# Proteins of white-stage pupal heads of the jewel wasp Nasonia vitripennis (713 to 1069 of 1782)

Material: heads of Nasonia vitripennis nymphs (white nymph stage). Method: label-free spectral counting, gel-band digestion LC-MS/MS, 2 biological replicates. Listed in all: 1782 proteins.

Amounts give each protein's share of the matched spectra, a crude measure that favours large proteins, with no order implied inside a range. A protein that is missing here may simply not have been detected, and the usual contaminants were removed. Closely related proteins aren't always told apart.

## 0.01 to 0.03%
Gene or accession	Protein name
100113490	Dipeptidase
100113522	deoxyribose-phosphate aldolase
100113537	Peptidyl-prolyl cis-trans isomerase
100113558	Nuclear cap-binding protein subunit 1
100113582	protein acetyllysine N-acetyltransferase
100113629	Large ribosomal subunit protein eL34
100113681	Superoxide dismutase
100113719	Coatomer subunit epsilon
100113779	Bee-milk protein
100113798	Lissencephaly-1 homolog
100113844	26S proteasome non-ATPase regulatory subunit 14
100113886	RNA helicase
100113907	Prefoldin subunit 2
100113923	Tether containing UBX domain for GLUT4
100113962	Small ubiquitin-related modifier
100113979	Ubiquitin carboxyl-terminal hydrolase
100114041	MHD domain-containing protein
100114043	Eukaryotic translation initiation factor 3 subunit G
100114100	Uncharacterized protein
100114134	Histone H4
100114141	40S ribosomal protein S12
100114230	Septin
100114292	Tubulin beta chain
100114521	Ubiquitin-like domain-containing CTD phosphatase 1
100114558	60S ribosomal protein L27
100114572	SHSP domain-containing protein
100114672	S-methyl-5'-thioadenosine phosphorylase
100114730	Fatty acid desaturase domain-containing protein
100114790	10 kDa heat shock protein, mitochondrial
100114857	HMG box domain-containing protein
100115052	Protein SEC13 homolog
100115104	Enhancer of mRNA-decapping protein 3
100115223	Uncharacterized protein
100115299	Neprilysin-2
100115310	ATP-dependent 6-phosphofructokinase
100115358	V-type proton ATPase subunit E
100115439	Uncharacterized protein
100115700	U5 small nuclear ribonucleoprotein 200 kDa helicase
100115766	Protein arginine N-methyltransferase
100115830	Transcription elongation factor
100115833	40S ribosomal protein S30
100115840	Importin subunit alpha
100115866	Histone H3
100115948	E2 ubiquitin-conjugating enzyme
100115951	UBC core domain-containing protein
100115988	RRM domain-containing protein
100116333	Peptidase A1 domain-containing protein
100116388	Dimethylargininase
100116439	Proteasome subunit beta
100116460	Dolichyl-diphosphooligosaccharide--protein glycosyltransferase subunit 1
100116475	Exosome RNA helicase MTR4
100116483	CLIC N-terminal domain-containing protein
100116516	UBX domain-containing protein
100116612	CCHC-type domain-containing protein
100116698	Diphthine--ammonia ligase
100116897	Serine/threonine-protein phosphatase
100117058	ADP/ATP translocase
100117080	Phenoloxidase-activating factor 2
100117099	Farnesol dehydrogenase-like
100117102	Nucleolar protein 58
100117222	Alpha-galactosidase
100117499	Sorting nexin
100117537	rRNA 2'-O-methyltransferase fibrillarin
100117571	Prefoldin subunit 3
100117574	Translation initiation factor eIF2B subunit gamma
100117581	Uncharacterized protein
100117827	1-Cys peroxiredoxin
100117852	PUA domain-containing protein
100117954	Aldehyde dehydrogenase domain-containing protein
100117980	Eukaryotic translation initiation factor 3 subunit K
100118015	Serine/threonine-protein phosphatase
100118027	ubiquitinyl hydrolase 1
100118094	SHSP domain-containing protein
100118196	Galectin
100118197	Large ribosomal subunit protein uL14
100118216	Protein SET
100118234	Large ribosomal subunit protein P2
100118269	60S ribosomal protein L37a
100118546	Ubiquitin conjugation factor E4 B
100118593	Kazal-like domain-containing protein
100118623	Cadherin domain-containing protein
100118690	PSP proline-rich domain-containing protein
100118743	L-lactate dehydrogenase
100118820	Ubiquitin carboxyl-terminal hydrolase
100118923	vesicle-fusing ATPase
100119072	Ribosomal protein L37
100119128	Ankyrin repeat and FYVE domain-containing protein 1
100119166	Arf-GAP domain-containing protein
100119245	Kazal-like domain-containing protein
100119290	Sorting nexin
100119339	5'-3' exoribonuclease 2
100119366	6-phosphogluconolactonase
100119528	Cuticle protein 18.7-like
100119538	Protein ROP
100119565	V-type proton ATPase subunit G
100119577	Serine/threonine-protein phosphatase 5
100119601	CHK kinase-like domain-containing protein
100119668	N-sulfoglucosamine sulfohydrolase
100119803	Cullin-4A
100119990	Aromatic-L-amino-acid decarboxylase
100120074	COP9 signalosome complex subunit 2
100120125	Peptidase S1 domain-containing protein
100120263	GCS light chain
100120331	Inositol 2-dehydrogenase
100120518	Mitochondrial-processing peptidase subunit alpha
100120585	Pre-mRNA-processing factor 6
100120639	Xylulose kinase
100120749	H15 domain-containing protein
100120795	TROVE domain-containing protein
100121034	Dihydropyrimidine dehydrogenase
100121041	Proteasome subunit beta type-1
100121121	Drebrin-like protein
100121165	Carboxylesterase type B domain-containing protein
100121410	COP9 signalosome complex subunit 3
100121501	histidine--tRNA ligase
100121590	DNA sliding clamp PCNA
100121592	RanBD1 domain-containing protein
100121594	Peptidyl-prolyl cis-trans isomerase
100121604	LanC-like protein 2
100121765	GTP cyclohydrolase 1
100121864	Phosphomannomutase
100122091	Protein CDV3 homolog
100122116	Carboxylesterase type B domain-containing protein
100122160	type I protein arginine methyltransferase
100122186	ATP-binding cassette sub-family F member 2
100122342	Nucleoporin Nup159/Nup146 N-terminal domain-containing protein
100122383	non-specific serine/threonine protein kinase
100122507	40S ribosomal protein S24
100122509	ATP-dependent RNA helicase
100122511	Dynein light intermediate chain
100122629	peptidylprolyl isomerase
100122713	Eukaryotic translation initiation factor 3 subunit J
100122719	MYND-type domain-containing protein
100122883	Dynactin subunit 2
100122948	Cytoplasmic dynein 1 intermediate chain
100122978	Importin N-terminal domain-containing protein
100123007	Cullin family profile domain-containing protein
100123082	Thioredoxin domain-containing protein
100123136	RING-type domain-containing protein
100123226	Twinfilin
100123260	2-hydroxyacyl-CoA lyase
100123449	RNA-splicing ligase RtcB homolog
100123459	SUMO-activating enzyme subunit 1
100123517	F-actin-capping protein subunit alpha
100123521	Alpha-aminoadipic semialdehyde synthase, mitochondrial
100123526	Ubiquitin carboxyl-terminal hydrolase
100123559	Transgelin
100123828	NEDD8-activating enzyme E1 regulatory subunit
100124058	Serine/threonine-protein phosphatase 2A 55 kDa regulatory subunit B
100124247	Flavin-containing monooxygenase
100124261	Translation initiation factor eIF2B subunit epsilon
100379088	Maleylacetoacetate isomerase
100677983	Glutathione peroxidase
100678103	Luciferin 4-monooxygenase
100679365	C2H2-type domain-containing protein
100679472	thioredoxin-dependent peroxiredoxin
100679697	Histone chaperone domain-containing protein
103315740	15-hydroxyprostaglandin dehydrogenase
103316662	Lipocalin/cytosolic fatty-acid binding domain-containing protein
103316959	Cuticle protein 6
107981147	Uncharacterized protein
116415689	Protein phosphatase methylesterase 1
A0A7M6UCP8	ADP-ribosylation factor
A0A7M6UF14	RRM domain-containing protein
A0A7M6UM25	Replication protein A C-terminal domain-containing protein
A0A7M6UP48	Glutathione-dependent dehydroascorbate reductase
A0A7M6UVA7	Tyrosinase copper-binding domain-containing protein
A0A7M6UVK4	Arp2/3 complex 34 kDa subunit
A0A7M7G1L2	glucose-6-phosphate 1-epimerase
A0A7M7G1V6	Carboxylic ester hydrolase
A0A7M7G2N1	Groucho/TLE N-terminal Q-rich domain-containing protein
A0A7M7G3B3	Sister chromatid cohesion protein PDS5 homolog B
A0A7M7G3Q9	Beta-galactosidase
A0A7M7G462	protein O-GlcNAcase
A0A7M7G4V1	palmitoyl-protein hydrolase
A0A7M7G581	ATP-dependent RNA helicase DDX42
A0A7M7G5Y2	Pyridoxal-dependent decarboxylase domain-containing protein 1
A0A7M7G5Z9	UNC-45/Cro1/She4 central domain-containing protein
A0A7M7G6B8	Huntingtin interacting protein 1
A0A7M7G6J2	Pyruvate dehydrogenase E1 component subunit beta
A0A7M7G6K7	Uncharacterized protein
A0A7M7G6M5	Vitellogenin domain-containing protein
A0A7M7G6W1	Dolichyl-diphosphooligosaccharide--protein glycosyltransferase subunit 2
A0A7M7G6X8	15-hydroxyprostaglandin dehydrogenase
A0A7M7G7C0	Ubiquitin fusion degradation protein 1 homolog
A0A7M7G7H3	WH1 domain-containing protein
A0A7M7G7M9	Serine/threonine-protein phosphatase
A0A7M7G8I3	Splicing factor 3A subunit 1
A0A7M7G8R8	EndoU domain-containing protein
A0A7M7G8W5	40S ribosomal protein S26
A0A7M7G989	COP9 signalosome complex subunit 4
A0A7M7GA16	Uncharacterized protein
A0A7M7GBD5	RNA-binding protein cabeza
A0A7M7GBH0	Importin N-terminal domain-containing protein
A0A7M7GBS9	Arginase
A0A7M7GCA3	Clustered mitochondria protein homolog
A0A7M7GCP0	Poly [ADP-ribose] polymerase
A0A7M7GCY2	60S ribosomal protein L44
A0A7M7GCZ7	Uncharacterized protein
A0A7M7GD52	Uncharacterized protein
A0A7M7GDQ2	Glucose-6-phosphate 1-dehydrogenase
A0A7M7GE03	Mesencephalic astrocyte-derived neurotrophic factor homolog
A0A7M7GE06	Serrate RNA effector molecule homolog
A0A7M7GFA3	Alpha/beta hydrolase fold-3 domain-containing protein
A0A7M7GG87	UV excision repair protein RAD23
A0A7M7GH43	NADP-dependent oxidoreductase domain-containing protein
A0A7M7GI16	Phosphotransferase
A0A7M7GI88	Small ribosomal subunit protein uS10
A0A7M7H122	Uncharacterized protein
A0A7M7H292	Uncharacterized protein
A0A7M7H2P9	Cell division cycle and apoptosis regulator protein 1
A0A7M7H629	YTH domain-containing protein
A0A7M7H6F6	Poly(A) polymerase
A0A7M7H737	Uncharacterized protein
A0A7M7H7R2	Transcription elongation factor SPT5
A0A7M7H8M9	non-specific serine/threonine protein kinase
A0A7M7H9V9	Uncharacterized protein
A0A7M7HAJ2	Tetratricopeptide repeat protein 14 homolog
A0A7M7HAK7	Indole-3-acetaldehyde oxidase
A0A7M7HAP4	Large proline-rich protein BAG6
A0A7M7HC38	Tropomyosin
A0A7M7HC47	RanBD1 domain-containing protein
A0A7M7HCL2	Rab-GAP TBC domain-containing protein
A0A7M7HCY7	RING-type domain-containing protein
A0A7M7HEF1	Calcium/calmodulin-dependent protein kinase type 1
A0A7M7HF27	SH3 domain-binding glutamic acid-rich protein homolog
A0A7M7HGD8	Microtubule-associated protein futsch
A0A7M7HGQ6	UBC core domain-containing protein
A0A7M7HHH8	CCR4-NOT transcription complex subunit 1
A0A7M7HIQ2	Uncharacterized protein
A0A7M7IM61	AP-1 complex subunit gamma
A0A7M7IMP3	Protein CASC3
A0A7M7INL5	procollagen-lysine 5-dioxygenase
A0A7M7IPG5	UMP-CMP kinase
A0A7M7IPN4	PDZ domain-containing protein
A0A7M7IQN1	Sodium/potassium-transporting ATPase subunit alpha
A0A7M7IQS2	Endoplasmic reticulum resident protein 29
A0A7M7IRE2	J domain-containing protein
A0A7M7IRQ6	Luciferin 4-monooxygenase
A0A7M7ISC7	Sortilin-related receptor
A0A7M7ITB4	Titin
A0A7M7IUA6	Uncharacterized protein
A0A7M7IV26	Intersectin-1
A0A7M7IVG4	MAGUK p55 subfamily member 6
A0A7M7IVX4	Uncharacterized protein
A0A7M7IWG8	Nucleolar protein 56
A0A7M7IX55	Uncharacterized protein
A0A7M7J081	Proteasome activator complex subunit 4
A0A7M7J0D0	Uroporphyrinogen decarboxylase
A0A7M7LJ95	LIM and SH3 domain protein Lasp
A0A7M7LJT1	N-terminal acetyltransferase B complex subunit MDM20 homolog
A0A7M7LL36	Paramyosin
A0A7M7LLH8	Striatin N-terminal domain-containing protein
A0A7M7LLS8	DnaJ homolog subfamily C member 2
A0A7M7LNX1	H15 domain-containing protein
A0A7M7LQ87	Nuclear protein localization protein 4 homolog
A0A7M7LSD1	Lon protease homolog, mitochondrial
A0A7M7LUB8	THO complex subunit 2
A0A7M7M1Y4	PCI domain-containing protein
A0A7M7M2Q5	Cyclic nucleotide-binding domain-containing protein
A0A7M7M6U7	La-related protein 1
A0A7M7PUU1	DMAP1-binding domain-containing protein
A0A7M7PW74	GH18 domain-containing protein
A0A7M7PXA7	Ribonucleoside-diphosphate reductase
A0A7M7PY69	poly(A)-specific ribonuclease
A0A7M7PZ86	COP9 signalosome complex subunit 5
A0A7M7PZH9	Presequence protease, mitochondrial
A0A7M7PZR9	Serine/arginine-rich splicing factor 2
A0A7M7Q0H1	S-formylglutathione hydrolase
A0A7M7Q0N2	Uncharacterized protein
A0A7M7Q106	Pre-mRNA-processing factor 19
A0A7M7Q219	Cullin-1
A0A7M7Q4B9	Chromo domain-containing protein
A0A7M7Q4K9	4a-hydroxytetrahydrobiopterin dehydratase
A0A7M7Q557	LIM zinc-binding domain-containing protein
A0A7M7Q5C0	Epidermal growth factor receptor substrate 15-like 1
A0A7M7Q5Y7	RRM domain-containing protein
A0A7M7Q632	DHHA2 domain-containing protein
A0A7M7Q648	Protein detached
A0A7M7Q6G7	RNA helicase
A0A7M7Q6J9	SH3 domain-containing protein
A0A7M7Q761	Heat shock protein 75 kDa, mitochondrial
A0A7M7Q8G6	Uncharacterized protein
A0A7M7Q8N1	Carboxylic ester hydrolase
A0A7M7Q9J3	Small nuclear ribonucleoprotein-associated protein
A0A7M7Q9J5	Cullin-5
A0A7M7Q9K0	Pyruvate dehydrogenase E1 component subunit alpha
A0A7M7QA29	HTH La-type RNA-binding domain-containing protein
A0A7M7QA35	RNA helicase
A0A7M7QAL3	Enoyl-CoA delta isomerase 1, mitochondrial
A0A7M7QB35	ENTH domain-containing protein
A0A7M7QBM2	Ubiquitin carboxyl-terminal hydrolase 47
A0A7M7QBS9	RNA helicase
A0A7M7QCG9	DRBM domain-containing protein
A0A7M7QD52	beta-mannosidase
A0A7M7QDC0	uS12 prolyl 3-hydroxylase
A0A7M7QDH4	non-specific serine/threonine protein kinase
A0A7M7QDN9	RHD domain-containing protein
A0A7M7QEI8	DNA-directed RNA polymerase subunit beta
A0A7M7QEN9	RNA helicase
A0A7M7QFE2	Tumor protein D54
A0A7M7QFJ6	Glycylpeptide N-tetradecanoyltransferase
A0A7M7QFV1	Tropomyosin
A0A7M7QGS1	Protein bicaudal D
A0A7M7QH56	Histone acetyltransferase type B catalytic subunit
A0A7M7QHG1	NECAP PHear domain-containing protein
A0A7M7QHZ1	Ataxin-10
A0A7M7QJ45	BTB domain-containing protein
A0A7M7QK53	3-hydroxyisobutyryl-CoA hydrolase, mitochondrial
A0A7M7QK67	TOG domain-containing protein
A0A7M7QKJ5	Acidic leucine-rich nuclear phosphoprotein 32 family member A
A0A7M7QLI6	Uncharacterized protein
A0A7M7QLK1	L-type lectin-like domain-containing protein
A0A7M7QLT1	Glycogen debranching enzyme
A0A7M7QN64	Serpin domain-containing protein
A0A7M7QP87	Fasciclin-2
A0A7M7QPS1	Alpha-tubulin N-acetyltransferase
A0A7M7QQU1	Cleavage stimulation factor subunit 3
A0A7M7QRI0	Pre-mRNA-processing-splicing factor 8
A0A7M7QRT2	UBA domain-containing protein
A0A7M7QS53	SAFB-like transcription modulator
A0A7M7QSD6	Triadin
A0A7M7QSU8	DJ-1/PfpI domain-containing protein
A0A7M7QUA4	Transcriptional regulator ATRX homolog
A0A7M7QUC4	Tropomyosin
A0A7M7QUH8	RRM domain-containing protein
A0A7M7QVC1	E3 ubiquitin-protein ligase UBR5
A0A7M7QVD8	6-phosphofructo-2-kinase domain-containing protein
A0A7M7QWN6	Tryptophan--tRNA ligase, cytoplasmic
A0A7M7QYC6	Oxysterol-binding protein
A0A7M7QZV2	RuvB-like helicase
A0A7M7R054	MOG interacting and ectopic P-granules protein 1
A0A7M7R0A0	NADH-ubiquinone oxidoreductase 75 kDa subunit, mitochondrial
A0A7M7R0Z2	3-hydroxyisobutyrate dehydrogenase
A0A7M7R131	V-type proton ATPase subunit C
A0A7M7R1C2	DNA topoisomerase 2
A0A7M7R1D0	cAMP-dependent protein kinase type II regulatory subunit
A0A7M7R1E5	Probable ATP-dependent RNA helicase DDX46
A0A7M7R241	Protein DDI1 homolog 2
A0A7M7R287	Uncharacterized protein
A0A7M7R2H5	Ensconsin
A0A7M7R2X9	Constitutive coactivator of PPAR-gamma-like protein 1 homolog
A0A7M7R318	Dihydroorotase
A0A7M7R3N3	non-specific serine/threonine protein kinase
A0A7M7R4I9	SGTA homodimerisation domain-containing protein
A0A7M7T6Q7	Fork-head domain-containing protein
A0A7M7T731	Plus3 domain-containing protein
A0A7M7T7S9	Thioredoxin
A0A7M7T7U7	calcium/calmodulin-dependent protein kinase
A0A7M7T9N1	Dynein axonemal light chain 1
A0A7M7TA00	ARID domain-containing protein
A0A7M7TAD1	Neuroglian
A0A7M7TAM9	P-type domain-containing protein
A0A7M7TAS3	Delta(3,5)-Delta(2,4)-dienoyl-CoA isomerase, mitochondrial
A0A7M7TAX0	Farnesyl pyrophosphate synthase
A0A7M7TBP8	Adenosylhomocysteinase
A0A7M7TD90	Selenide, water dikinase